Proteins co-purifying with GFP-tagged GTPBP4 (Nog1) from human HCT116 colon cancer cells

GTPBP4 is the human homolog of yeast Nog1. It is a nucleolar GTPase that binds pre-60S ribosomal particles and stays on them until late maturation steps. GTPBP4-GFP was pulled down with anti-GFP beads from HCT116 colon carcinoma cells and compared by SILAC with a pull-down from control cells.

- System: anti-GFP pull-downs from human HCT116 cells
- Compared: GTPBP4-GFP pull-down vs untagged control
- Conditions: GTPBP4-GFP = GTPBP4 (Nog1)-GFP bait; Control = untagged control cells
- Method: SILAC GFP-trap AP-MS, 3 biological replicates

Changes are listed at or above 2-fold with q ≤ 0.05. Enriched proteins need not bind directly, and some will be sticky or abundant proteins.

Of 210 proteins tested, 39 were enriched.

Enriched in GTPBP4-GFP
- GTPBP4 (GTP-binding protein 4)	18×, 3/3 agree
- KPNA2 (Importin subunit alpha-1)	14×, 2/2 agree
- AFG2B (ATPase family gene 2 protein homolog B)	12×, 3/3 agree
- RPL4 (Large ribosomal subunit protein uL4)	9.8×, 3/3 agree
- AFG2A (ATPase family gene 2 protein homolog A)	9.1×, 3/3 agree
- RPL3 (Large ribosomal subunit protein uL3)	8.9×, 3/3 agree
- RPL8 (Large ribosomal subunit protein uL2)	7.4×, 3/3 agree
- FXR1/FXR2 (RNA-binding protein FXR1)	7.3×, 2/2 agree
- GNL3 (Guanine nucleotide-binding protein-like 3)	7.2×, 3/3 agree
- RPL19 (Large ribosomal subunit protein eL19)	6.7×, 3/3 agree
- RPL14 (Large ribosomal subunit protein eL14)	6×, 3/3 agree
- YBX1 (Y-box-binding protein 1)	6×, 2/2 agree
- RPL13A/RPL13AP3 (Large ribosomal subunit protein uL13)	5.9×, 3/3 agree
- RPL13 (Large ribosomal subunit protein eL13)	5.7×, 3/3 agree
- RPL15 (Large ribosomal subunit protein eL15)	5.5×, 2/2 agree
- NCL (Nucleolin)	5.4×, 3/3 agree
- RPL24 (Large ribosomal subunit protein eL24)	5.2×, 3/3 agree
- RPL18A (Large ribosomal subunit protein eL20)	5.2×, 3/3 agree
- RPL29 (Large ribosomal subunit protein eL29)	5×, 3/3 agree
- RPL18 (Large ribosomal subunit protein eL18)	5×, 3/3 agree
- RPL7A (Large ribosomal subunit protein eL8)	4.9×, 3/3 agree
- RPL31 (Large ribosomal subunit protein eL31)	4.9×, 2/2 agree
- RPS9 (Small ribosomal subunit protein uS4)	4.8×, 2/2 agree
- RPS6 (Small ribosomal subunit protein eS6)	4.8×, 3/3 agree
- RPL6 (Large ribosomal subunit protein eL6)	4.7×, 3/3 agree
- RPL7 (Large ribosomal subunit protein uL30)	4.5×, 3/3 agree
- RPS3A (Small ribosomal subunit protein eS1)	4.5×, 3/3 agree
- RPL28 (Large ribosomal subunit protein eL28)	4.5×, 3/3 agree
- EIF6 (Eukaryotic translation initiation factor 6)	4.4×, 3/3 agree
- RPLP0/RPLP0P6 (Large ribosomal subunit protein uL10)	4.4×, 3/3 agree
- RPL10A (Large ribosomal subunit protein uL1)	4.1×, 3/3 agree
- RPL10/RPL10L (Large ribosomal subunit protein uL16)	4.1×, 2/2 agree
- RPL30 (Large ribosomal subunit protein eL30)	4.1×, 3/3 agree
- RPS15 (Small ribosomal subunit protein uS19)	4×, 3/3 agree
- RPL27A (Large ribosomal subunit protein uL15)	4×, 3/3 agree
- RPS12 (Small ribosomal subunit protein eS12)	3.9×, 3/3 agree
- RPS8 (Small ribosomal subunit protein eS8)	3.9×, 3/3 agree
- RPL23A (Large ribosomal subunit protein uL23)	3.7×, 3/3 agree
- RPS26/RPS26P11 (Small ribosomal subunit protein eS26)	2.9×, 3/3 agree

Many large-subunit ribosomal proteins co-purify, along with the pre-60S factors GNL3 and EIF6, as expected for a bait bound to pre-60S particles. The 55LCC ATPases AFG2A and AFG2B are also strongly enriched, which is consistent with the complex acting on GTPBP4-containing pre-60S particles. Importin alpha-1 (KPNA2) ranks near the top.